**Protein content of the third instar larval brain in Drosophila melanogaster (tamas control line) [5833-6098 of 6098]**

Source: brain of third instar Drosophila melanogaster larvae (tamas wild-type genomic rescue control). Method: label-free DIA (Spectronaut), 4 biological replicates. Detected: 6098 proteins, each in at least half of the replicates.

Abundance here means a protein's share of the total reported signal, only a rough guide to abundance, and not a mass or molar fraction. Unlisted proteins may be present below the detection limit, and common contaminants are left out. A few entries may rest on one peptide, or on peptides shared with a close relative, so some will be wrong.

| Rank | Gene | Accession | Protein name | Amount (ppm) |
| --- | --- | --- | --- | --- |
| 5833 | foxo | Q95V55 | Forkhead box protein O | 1.8 |
| 5834 | Sry-beta | P07665 | Serendipity locus protein beta | 1.8 |
| 5835 | Dmel\CG6300 | Q9VDU4 | Acyl-CoA synthetase X1 L | 1.8 |
| 5836 | GCR11 | Q9VX65 | RE15531p | 1.8 |
| 5837 | BcDNA:RE63063 | Q9VV29 | GEO12576p1 | 1.8 |
| 5838 | Lst | A0A0B4K762 | Limostatin, isoform B | 1.8 |
| 5839 | Dmel\CG31109 | Q9VBY9 | RE17222p | 1.8 |
| 5840 | Dmel\CG6067 | Q9W452 | Peptidase S1 domain-containing protein | 1.8 |
| 5841 | ea | P13582 | Serine protease ea | 1.8 |
| 5842 | PGRP-SC2 | Q9V4X2 | Peptidoglycan-recognition protein SC2 | 1.8 |
| 5843 | Ugt316A1 | Q9VVW2 | LD38128p | 1.8 |
| 5844 | Faa | Q9VZI8 | Fumarylacetoacetase | 1.8 |
| 5845 | Dmel\CG1368 | Q9VY62 | Cuticle protein 16.5 | 1.8 |
| 5846 | C3G | O77086 | Guanine nucleotide-releasing factor 2 | 1.8 |
| 5847 | Ccp84Ab | O97059 | Ccp84Ab | 1.8 |
| 5848 | Dmel\CG15362 | Q9VQ59 | HIT domain-containing protein | 1.8 |
| 5849 | TwdlO | Q9VBD8 | RT02919p | 1.8 |
| 5850 | BVRA | M9PE54 | Trans-1,2-dihydrobenzene-1,2-diol dehydrogenase | 1.8 |
| 5851 | Dmel\CG11248 | Q9VNZ7 | LD44094p | 1.8 |
| 5852 | Tmf | Q9W3V2 | FI19713p1 | 1.8 |
| 5853 | Dmel\CG9259 | Q9VIG3 | IP12580p1 | 1.8 |
| 5854 | GILT3 | Q9VCK2 | GILT-like protein 3 | 1.8 |
| 5855 | Atg101 | Q9VWQ1 | Autophagy-related protein 101 | 1.8 |
| 5856 | Dmel\CG10562 | Q961Q8 | GH10454p | 1.8 |
| 5857 | Dmel\CG12934 | A1Z8B1 | Uncharacterized protein, isoform A | 1.8 |
| 5858 | SPH93 | Q9VJD7 | Phenoloxidase-activating factor 2 | 1.8 |
| 5859 | Dmel\CG9609 | Q9VXB4 | LD35155p | 1.7 |
| 5860 | Sugb | B7Z0G4 | FI11563p | 1.7 |
| 5861 | wda | Q9VCN9 | Protein will decrease acetylation | 1.7 |
| 5862 | Eip78C | P45447 | Ecdysone-induced protein 78C | 1.7 |
| 5863 | CG1733 | Q960J9 | LD47544p | 1.7 |
| 5864 | Axud1 | Q9U4G5 | AXIN1 up-regulated 1, isoform A | 1.7 |
| 5865 | Dmel\CG14102 | Q9VW38 | Uncharacterized protein | 1.7 |
| 5866 | CG6171 | A8JR14 | Aprataxin and PNK-like factor | 1.7 |
| 5867 | Dmel\CG5418 | Q9VK81 | IU_nuc_hydro domain-containing protein | 1.7 |
| 5868 | Cpr64Aa | Q9VZG2 | Cuticular protein 64Aa | 1.7 |
| 5869 | Mal-A1 | P07190 | Maltase A1 | 1.7 |
| 5870 | PolG1 | Q27607 | DNA polymerase subunit gamma-1, mitochondrial | 1.7 |
| 5871 | Dmel\CG5577 | Q8SXC0 | GH10306p | 1.7 |
| 5872 | Obp83g | Q8MZ07 | GEO07581p1 | 1.7 |
| 5873 | lincRNA.473 | M9ND64 | Uncharacterized protein, isoform I | 1.7 |
| 5874 | cg12493 | M9PHF9 | Uncharacterized protein, isoform B | 1.7 |
| 5875 | p38c | P83100 | Putative mitogen-activated protein kinase 14C | 1.7 |
| 5876 | Dmel\CG11257 | A1ZBK6 | Cytochrome-b5 reductase | 1.7 |
| 5877 | Acbp5 | Q9VSP9 | Acyl-CoA binding protein 5 | 1.7 |
| 5878 | CAH9 | Q9VB76 | Carbonic anhydrase | 1.7 |
| 5879 | Srr | Q9VHF0 | L-serine deaminase | 1.7 |
| 5880 | Fmo-1 | Q9W1E9 | Flavin-containing monooxygenase | 1.7 |
| 5881 | Taf13 | Q9VIP1 | Transcription initiation factor TFIID subunit 13 | 1.7 |
| 5882 | CG10953-PA | Q7JQV9 | RE04224p | 1.7 |
| 5883 | Nep6 | Q9VYJ1 | FI12805p | 1.7 |
| 5884 | dpr12 | A0A0B4KED6 | Defective proboscis extension response 12, isoform D | 1.7 |
| 5885 | Dmel\CG12224 | Q9VGF2 | Aldo_ket_red domain-containing protein | 1.7 |
| 5886 | Alp12 | Q9VIW9 | Alkaline phosphatase | 1.7 |
| 5887 | ave | Q8ML92 | Protein aveugle | 1.7 |
| 5888 | kibra | Q9VFG8 | Protein kibra | 1.7 |
| 5889 | Dmel\CG1208 | Q8T0T6 | GH09052p | 1.7 |
| 5890 | ATP7 | Q9VYT4 | P-type Cu(+) transporter | 1.7 |
| 5891 | Dmel\CG17107 | Q9VKS2 | GEO11429p1 | 1.7 |
| 5892 | Dmel\CG5001 | M9NCP5 | Uncharacterized protein, isoform C | 1.7 |
| 5893 | Oseg4 | Q9W097 | WD repeat-containing protein 35 | 1.7 |
| 5894 | Fem-1 | A1ZBY1 | Protein fem-1 homolog B | 1.7 |
| 5895 | Mco1 | Q9VLC3 | FI03373p | 1.7 |
| 5896 | Dmel\CG11893 | Q9VBT2 | IP11926p | 1.7 |
| 5897 | alpha-Est3 | Q8SZW5 | Alpha-Esterase-3, isoform A | 1.6 |
| 5898 | wb | Q8IP51 | Wing blister, isoform B | 1.6 |
| 5899 | sl | Q9VXH3 | 1-phosphatidylinositol 4,5-bisphosphate phosphodiesterase gamma | 1.6 |
| 5900 | Dmel\CG10435 | Q9VHX1 | LD44032p | 1.6 |
| 5901 | Dmel\CG3588 | M9PGW5 | Uncharacterized protein, isoform I | 1.6 |
| 5902 | Dmel\CG10559 | Q9VBS5 | CHK domain-containing protein | 1.6 |
| 5903 | Mip | Q9VVF7 | Allatostatins MIP | 1.6 |
| 5904 | Dmel\CG10725 | Q8IQJ4 | Chitin-binding type-2 domain-containing protein | 1.6 |
| 5905 | Mocs2B | Q9VBX2 | Molybdopterin synthase catalytic subunit | 1.6 |
| 5906 | Tep1 | Q9NFV8 | TEP1 protein | 1.6 |
| 5907 | Dmel\CG1774 | Q9V9W4 | GH08048p | 1.6 |
| 5908 | Dmel\CG8060 | A1ZAE2 | BTB domain-containing protein | 1.6 |
| 5909 | Cpr67Fa1 | Q9VTC6 | Cuticular protein 67Fa1 | 1.6 |
| 5910 | DmelL1 | Q9VB88 | LP08709p | 1.6 |
| 5911 | CG42325 | M9PBA3 | Uncharacterized protein, isoform A | 1.6 |
| 5912 | CG17633 | Q9VL86 | Zinc carboxypeptidase A 1 | 1.6 |
| 5913 | Coq10 | Q8MLL3 | Coenzyme Q-binding protein COQ10, mitochondrial | 1.6 |
| 5914 | anon-WO0118547.713 | Q9VP86 | IP09210p | 1.6 |
| 5915 | Setx | B7Z0D7 | Uncharacterized protein, isoform B | 1.6 |
| 5916 | Pde9 | Q9I7S6 | High affinity cGMP-specific 3',5'-cyclic phosphodiesterase 9A | 1.6 |
| 5917 | gce | Q9VXW7 | Germ cell-expressed bHLH-PAS, isoform C | 1.6 |
| 5918 | CG13513 | Q4V6L7 | IP04672p | 1.6 |
| 5919 | Dmel\CG34174 | Q6IHY4 | HDC00336 | 1.6 |
| 5920 | Dmel\CG3987 | Q9VFC9 | GH09123p | 1.6 |
| 5921 | Dmel\CG14669 | A0A0B4LHR5 | Uncharacterized protein, isoform C | 1.6 |
| 5922 | Inx7 | Q9V3W6 | Innexin inx7 | 1.6 |
| 5923 | CG3764-RA | E3CTN7 | RE13835p | 1.6 |
| 5924 | Dmel\CG1647 | A0A0B4KH87 | Uncharacterized protein, isoform B | 1.6 |
| 5925 | prt | Q9VCJ5 | Portabella | 1.6 |
| 5926 | Cpr65Ax1 | Q9I7C6 | Cuticular protein 65Ax1 | 1.6 |
| 5927 | drosha | Q7KNF1 | Drosha | 1.6 |
| 5928 | dpr7 | A8DZ27 | Defective proboscis extension response 7, isoform F | 1.6 |
| 5929 | Dmel\CG42694 | A0A0B4JD89 | Uncharacterized protein, isoform A | 1.6 |
| 5930 | Eip63F-1 | P48593 | Calcium-binding protein E63-1 | 1.6 |
| 5931 | AOX2 | Q8IND5 | Aldehyde oxidase 2 | 1.6 |
| 5932 | adp | Q7K7W5 | Adipose protein | 1.6 |
| 5933 | Spn42Dd | Q7YTY6 | Serine protease inhibitor 42Dd | 1.5 |
| 5934 | BcDNA:RH10371 | Q9VV24 | FI02976p | 1.5 |
| 5935 | TwdlB | Q9VBE0 | TweedleB | 1.5 |
| 5936 | Dmel\CG18649 | Q9VUK0 | Uncharacterized protein, isoform A | 1.5 |
| 5937 | Lcp9 | P82384 | Larval cuticle protein 9 | 1.5 |
| 5938 | Spn42Dc | A1Z6R4 | Serpin 42Dc, isoform A | 1.5 |
| 5939 | CG42806-RB | F3YD72 | SD23574p | 1.5 |
| 5940 | Dmel\CG8952 | Q9VXP8 | Peptidase S1 domain-containing protein | 1.5 |
| 5941 | Dmel\CG14963 | Q9VZT9 | LP21536p | 1.5 |
| 5942 | m | Q9VYU8 | Miniature | 1.5 |
| 5943 | CG8654-RA | Q7K3M6 | GH28654p | 1.5 |
| 5944 | IMPPP | Q8ML70 | Immune-induced peptides | 1.5 |
| 5945 | Nox | A0A0B4LFI7 | NADPH oxidase, isoform B | 1.5 |
| 5946 | t | Q9W369 | Beta-alanyl-dopamine/carcinine hydrolase | 1.5 |
| 5947 | subdued | A0A0B4JCY1 | Anoctamin | 1.4 |
| 5948 | Cpr65Ea | Q9VS12 | Cuticular protein 65Ea | 1.4 |
| 5949 | Dmel\CG17134 | Q9VKP6 | RE02351p | 1.4 |
| 5950 | Sans | Q7JQL2 | LD20463p | 1.4 |
| 5951 | Dmel\CG13040 | Q9VV32 | MIP30038p | 1.4 |
| 5952 | Muc55B | A1ZB24 | Mucin 55B, isoform A | 1.4 |
| 5953 | Dmel\CG5359 | Q9VH45 | Dynein light chain | 1.4 |
| 5954 | trmt44 | Q9VHB9 | Probable tRNA (uracil-O(2)-)-methyltransferase | 1.4 |
| 5955 | Ugt37A3 | Q9VG29 | UDP-glycosyltransferase family 37 member A3 | 1.4 |
| 5956 | GstE10 | Q4V6J1 | Glutathione S transferase E10, isoform A | 1.4 |
| 5957 | Fmo-2 | Q7K3U4 | Flavin-containing monooxygenase | 1.4 |
| 5958 | arr | A1Z9D7 | Low-density lipoprotein receptor-related protein | 1.4 |
| 5959 | ATbp | Q86P48 | AT-rich binding protein | 1.4 |
| 5960 | dC1GalT2 | A0A0B4K711 | N-acetylgalactosaminide beta-1,3-galactosyltransferase | 1.4 |
| 5961 | Dmel\CG10513 | Q9VBT7 | GH13495p | 1.4 |
| 5962 | Dmel\CG1299 | M9PHC2 | CLIP domain-containing serine protease | 1.4 |
| 5963 | Dmel\CG1941 | Q7JYK2 | Acyltransferase | 1.4 |
| 5964 | Dmel\CG33333 | Q7KSF2 | HDC14126 | 1.4 |
| 5965 | Nlg4 | A0A6H2EDS1 | Neuroligin 4, isoform F | 1.4 |
| 5966 | stau | P25159 | Maternal effect protein staufen | 1.4 |
| 5967 | anon-WO0140519.52 | Q8SWW4 | LD28380p | 1.4 |
| 5968 | SLO2 | A0A0B4JD38 | Slowpoke 2, isoform F | 1.4 |
| 5969 | GstE9 | Q7K8X7 | Glutathione S transferase E9 | 1.4 |
| 5970 | Dmel\CG11470 | Q9VAK2 | Uncharacterized protein, isoform A | 1.4 |
| 5971 | Acbp3 | Q9VS22 | Acyl-CoA binding protein 3, isoform A | 1.4 |
| 5972 | B4 | Q9VJX3 | B4, isoform A | 1.4 |
| 5973 | Golgin104 | Q9VV40 | Golgin 104 | 1.4 |
| 5974 | NimB3 | Q2PDU0 | GEO11169p1 | 1.4 |
| 5975 | Dmel\CG5246 | Q9VEM6 | Peptidase S1 domain-containing protein | 1.4 |
| 5976 | Slip1 | Q8MR31 | Slo-interacting protein 1 | 1.4 |
| 5977 | CG33295 | Q9VME1 | FI01864p | 1.4 |
| 5978 | BP1009 | A1ZBJ7 | Protein quiver | 1.4 |
| 5979 | sprt | Q961J0 | GH21160p | 1.4 |
| 5980 | Alp10 | Q9VRM8 | Alkaline phosphatase | 1.4 |
| 5981 | Dmel\CG5973 | Q9VM11 | HL01515p | 1.4 |
| 5982 | Dmel\CG7460 | Q9VVK1 | Uncharacterized protein, isoform B | 1.3 |
| 5983 | Vha100-5 | Q9VKF6 | V-type proton ATPase subunit a | 1.3 |
| 5984 | Dmel\CG14142 | E1JID2 | Ubiquitin carboxyl-terminal hydrolase MINDY | 1.3 |
| 5985 | Dmel\CG6830 | Q9VGJ8 | RE03989p | 1.3 |
| 5986 | FBXO11 | Q9VH60 | F-box protein 11, isoform A | 1.3 |
| 5987 | Dmel\CG10560 | Q9VBS3 | GH11066p | 1.3 |
| 5988 | Jon65Aiv | Q9VRS6 | Jonah 65Aiv | 1.3 |
| 5989 | Dmel\CG14647 | B9A0N7 | BTB domain-containing protein | 1.3 |
| 5990 | Cpr47Eg | Q7JZV0 | Cuticular protein 47Eg | 1.3 |
| 5991 | l(2)03659 | P91660 | Probable multidrug resistance-associated protein lethal(2)03659 | 1.3 |
| 5992 | Dmel\CG5144 | Q9VST4 | Arginine kinase | 1.3 |
| 5993 | Dmel\CG42568 | E1JGV4 | GEO02665p1 | 1.3 |
| 5994 | Skel | Q9GPJ1 | Protein Skeletor, isoforms D/E | 1.3 |
| 5995 | l(3)mbn | P52302 | Protein lethal(3)malignant blood neoplasm 1 | 1.3 |
| 5996 | Dmel\CG5613 | Q86B46 | Mannosyl-glycoprotein endo-beta-N-acetylglucosaminidase | 1.3 |
| 5997 | anon-WO0140519.73 | Q9V3P4 | CG7953 protein | 1.3 |
| 5998 | CG10074 | A0A0B4LH32 | Ankyrin repeat-rich membrane spanning, isoform I | 1.3 |
| 5999 | isopeptidase-T-3 | A0A0B4KFW5 | Isopeptidase-T-3, isoform C | 1.3 |
| 6000 | Cpr78E | Q9VP00 | Cuticular protein 78E | 1.3 |
| 6001 | Dmel\CG1271 | Q7KV84 | Glycerol kinase | 1.3 |
| 6002 | l(3)72Dp | Q8IQM9 | Folate gamma-glutamyl hydrolase | 1.3 |
| 6003 | Dmel\CG31436 | Q8IMT3 | IP12392p | 1.3 |
| 6004 | CG6659 | Q9VWR8 | C-mannosyltransferase dpy-19 homolog | 1.3 |
| 6005 | CT25774 | Q9V3A0 | CG8997 protein | 1.3 |
| 6006 | park | Q7KTX7 | E3 ubiquitin-protein ligase parkin | 1.3 |
| 6007 | Dmel\CG33056 | Q86BG8 | Terminal ADP-ribose protein glycohydrolase 2, isoform C | 1.3 |
| 6008 | Dmel\CG14591 | Q7JRB2 | RH09039p | 1.3 |
| 6009 | Dmel\CG18179 | Q9VT24 | RE53819p | 1.3 |
| 6010 | Dmel\CG30091 | A1ZA34 | Peptidase S1 domain-containing protein | 1.3 |
| 6011 | Dmel\CG6225 | Q9VG44 | RE14195p | 1.3 |
| 6012 | Idua | Q9VKJ8 | Alpha-L-iduronidase | 1.3 |
| 6013 | sotv | Q9Y169 | Exostosin-2 | 1.3 |
| 6014 | Dmel\CG18477 | Q7KT73 | LP15124p | 1.2 |
| 6015 | Cpr31A | Q8IPD5 | Cuticular protein 31A | 1.2 |
| 6016 | Myt1 | Q9NI63 | Membrane-associated tyrosine- and threonine-specific cdc2-inhibitory kinase | 1.2 |
| 6017 | Orc4 | Q9W102 | Origin recognition complex subunit 4 | 1.2 |
| 6018 | DNAlig3 | Q9VG84 | DNA ligase | 1.2 |
| 6019 | CG6951 | Q9VWA2 | Probable deoxycytidylate deaminase | 1.2 |
| 6020 | Syngr | Q7JYV2 | Synaptogyrin | 1.2 |
| 6021 | SmydA-1 | Q7K561 | GH11294p | 1.2 |
| 6022 | CG33999 | A8JNT2 | N-acetylgalactosaminide beta-1,3-galactosyltransferase | 1.2 |
| 6023 | Dmel\CG31689 | M9PBX3 | Uncharacterized protein, isoform H | 1.2 |
| 6024 | Dmel\CG3505 | Q8SX54 | CLIP domain-containing serine protease | 1.2 |
| 6025 | deltaTry/gammaTry/CG30031/… | C0HKA2 | Trypsin delta | 1.2 |
| 6026 | anon-AE003828.1 | A1Z8C9 | 5-hydroxyisourate hydrolase | 1.2 |
| 6027 | Jon99Cii/Jon99Ciii | C0HKF7 | Serine protease 1 | 1.2 |
| 6028 | Cyp4e3 | Q9VL92 | Cytochrome P450 4e3 | 1.2 |
| 6029 | Ugalt | O76865 | EG:100G10.5 protein | 1.2 |
| 6030 | anon-WO0140519.48 | Q9VFN5 | 10 kDa heat shock protein, mitochondrial | 1.2 |
| 6031 | PGRP-SD | Q9VS97 | Peptidoglycan-recognition protein SD | 1.2 |
| 6032 | Dmel\CG31789 | Q8INX6 | LP09219p | 1.2 |
| 6033 | ITP | Q9W151 | GEO11329p1 | 1.2 |
| 6034 | Dmel\CG10283 | E1JHK9 | Uncharacterized protein, isoform C | 1.1 |
| 6035 | BEST:LD10347 | Q8IMV0 | LD10347p | 1.1 |
| 6036 | Dmel\CG9411 | Q9VY31 | LD45449p | 1.1 |
| 6037 | BcDNA:RE67729 | B7Z0B5 | Uncharacterized protein, isoform C | 1.1 |
| 6038 | Dmel\CG9498 | Q9VMF0 | FI04444p | 1.1 |
| 6039 | cg13227 | A1Z8G3 | Uncharacterized protein | 1.1 |
| 6040 | unc-5 | Q95TU8 | Netrin receptor unc-5 | 1.1 |
| 6041 | BcDNA:RE21592 | A0A0B4KI23 | Uncharacterized protein | 1.1 |
| 6042 | Dmel\CG6040 | Q9VE02 | Serine-rich adhesin for platelets | 1.1 |
| 6043 | Dmel\CG8543 | Q9VS75 | Uncharacterized protein | 1.1 |
| 6044 | bez | Q961K6 | GH19047p | 1.1 |
| 6045 | Suv3 | Q9VN03 | ATP-dependent RNA helicase SUV3 homolog, mitochondrial | 1.1 |
| 6046 | Dmel\CG4562 | A0A0B4KGI0 | Multidrug resistance protein 5, isoform E | 1.1 |
| 6047 | anon-WO0118547.245 | Q29R10 | LD24322p | 1.1 |
| 6048 | BomBc3 | Q9VD48 | Bomanin bicipital 3, isoform A | 1.1 |
| 6049 | Dmel\CG33493 | M9PF28 | Uncharacterized protein, isoform B | 1.1 |
| 6050 | CG18473 | Q9VHF2 | Phosphotriesterase-related protein | 1.1 |
| 6051 | BcDNA:RH70154 | Q9VK39 | FI09204p | 1.1 |
| 6052 | Dmel\CG12971 | M9PD67 | Uncharacterized protein, isoform C | 1.1 |
| 6053 | Smyd3 | Q9W4X8 | EG:BACR7C10.4 protein | 1.1 |
| 6054 | BcDNA:RH68528 | Q8SXV4 | RH68528p | 1.1 |
| 6055 | fest | A0A0B4JCT9 | Wurstfest, isoform B | 1.1 |
| 6056 | Nepl16 | Q9VBX6 | FI20018p1 | 1.1 |
| 6057 | Rgk3 | A0A076NAB7 | Rad, Gem/Kir family member 3, isoform E | 1.1 |
| 6058 | Trim9 | M9MRI4 | E3 ubiquitin-protein ligase TRIM9 | 1 |
| 6059 | Dmel\CG12155 | Q9W3Q2 | SD08447p | 1 |
| 6060 | Nepl19 | Q9VAS1 | Neprilysin-like 19 | 1 |
| 6061 | Camp | A0A0B4LGS5 | Cathelicidin-like antimicrobial protein, isoform B | 1 |
| 6062 | Dmel\CG3788 | Q8T8S2 | Uridine phosphorylase | 1 |
| 6063 | Dmel\CG11122 | Q9VZ30 | C2H2-type domain-containing protein | 1 |
| 6064 | Muc11A | X2JBD0 | Mucin 11A | 1 |
| 6065 | Dmel\CG5890 | A0A4P1SAA7 | IP07559p | 1 |
| 6066 | Dmel\CG10814 | Q7K4A8 | LP01339p | 1 |
| 6067 | CG34406 | R9PY35 | Uncharacterized protein | 0.99 |
| 6068 | CG3568 | Q9W4J9 | ADP-ribosylarginine hydrolase CG3568 | 0.99 |
| 6069 | cv-c | A8JR05 | Crossveinless c, isoform C | 0.99 |
| 6070 | CG11846 | Q9VF17 | Guanylate cyclase | 0.98 |
| 6071 | Jon99Fi | Q9VA66 | Jonah 99Fi | 0.98 |
| 6072 | Jon25Bi | Q9VMX7 | Jonah 25Bi | 0.98 |
| 6073 | Cyp6a21 | Q9V774 | Probable cytochrome P450 6a21 | 0.98 |
| 6074 | Dmel\CG7214 | Q9VLY1 | HL02931p | 0.98 |
| 6075 | Duox | Q9VQH2 | Dual oxidase | 0.97 |
| 6076 | a10 | Q27377 | Putative odorant-binding protein A10 | 0.97 |
| 6077 | Dmel\CG10344 | Q9W251 | Palmitoyltransferase | 0.96 |
| 6078 | BcDNA:RE47447 | Q9VAK3 | RE47447p | 0.95 |
| 6079 | Tsp | Q8T0I9 | GH27479p | 0.95 |
| 6080 | Dmel\CG8160 | Q8SZ23 | RE23041p | 0.95 |
| 6081 | Dmel\CG1638 | Q9V9W5 | HotDog ACOT-type domain-containing protein | 0.95 |
| 6082 | PPO3 | Q9W1V6 | Phenoloxidase 3 | 0.94 |
| 6083 | wts | Q9VA38 | Serine/threonine-protein kinase Warts | 0.9 |
| 6084 | Mal-B2 | A0A4P1SA55 | Maltase B2, isoform E | 0.89 |
| 6085 | blanks | Q9VRL8 | Blanks | 0.86 |
| 6086 | Dmel\CG5618 | Q9VPH6 | LP10922p | 0.86 |
| 6087 | Dmel\CG4259 | Q9VQ75 | SD22430p | 0.85 |
| 6088 | CG17636-RA | D5A7L0 | MIP19773p | 0.84 |
| 6089 | Dmel\CG17032 | Q9VUV8 | RE41485p | 0.83 |
| 6090 | Max | P91664 | Protein max | 0.83 |
| 6091 | yem | P25992 | yemanuclein | 0.81 |
| 6092 | Npc2h | Q9VA41 | GEO08227p1 | 0.8 |
| 6093 | RpS5b | Q9VFE4 | Small ribosomal subunit protein uS7B | 0.79 |
| 6094 | Tmtc3 | Q7K4B6 | Protein O-mannosyl-transferase Tmtc3 | 0.78 |
| 6095 | Orai | Q9U6B8 | Calcium release-activated calcium channel protein 1 | 0.76 |
| 6096 | Fatp3 | Q8SXR7 | Fatty acid transport protein 3, isoform A | 0.71 |
| 6097 | CG42506 | M9PF59 | Uncharacterized protein, isoform B | 0.42 |
| 6098 | Cp110 | M9PI43 | Centriolar coiled coil protein 110kDa, isoform F | 0.24 |